C4B63_32g50 (Thioredoxin-like fold domain-containing protein), Trypanosoma cruzi

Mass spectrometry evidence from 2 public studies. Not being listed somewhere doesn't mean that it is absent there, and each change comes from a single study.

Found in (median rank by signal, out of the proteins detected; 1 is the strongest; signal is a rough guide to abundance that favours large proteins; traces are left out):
  trypomastigotes; no. 1500 of 2300 (1 study)
  cultured cells (Trypanosoma cruzi with Rattus norvegicus); no. 1900 of 3100 (1 study)
  cultured cells; no. 2100 of 3200 (1 study)

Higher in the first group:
  Trypanosoma cruzi Sylvio X10 metacyclic trypomastigotes purified from culture vs Trypanosoma cruzi Sylvio X10 epimastigotes from axenic culture | metacyclic trypomastigotes vs epimastigotes | 2x (n=4)
  Trypanosoma cruzi Sylvio X10 cell culture-derived trypomastigotes from infected H9-C2 cardiomyocyte cultures vs Trypanosoma cruzi Sylvio X10 epimastigotes from axenic culture | cell-derived trypomastigotes vs epimastigotes | 1.4x (n=4)